**Mitochondrial NADH:ubiquinone oxidoreductase 23 kDa subunit (CHLRE_14g617826v5), Chlamydomonas reinhardtii**

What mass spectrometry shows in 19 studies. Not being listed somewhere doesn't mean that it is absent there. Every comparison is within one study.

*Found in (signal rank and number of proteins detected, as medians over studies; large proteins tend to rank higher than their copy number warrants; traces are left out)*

• cultured cells | rank 750 of 2600 (17 studies, middle half 590 to 910)

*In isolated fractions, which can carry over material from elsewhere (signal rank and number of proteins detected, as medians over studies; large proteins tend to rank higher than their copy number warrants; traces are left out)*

• cultured cells, mitochondria | rank 160 of 600 (1 study)
• cultured cells, thylakoid membranes | rank 250 of 1300 (1 study)
• cultured cells, thylakoids | rank 530 of 2200 (1 study)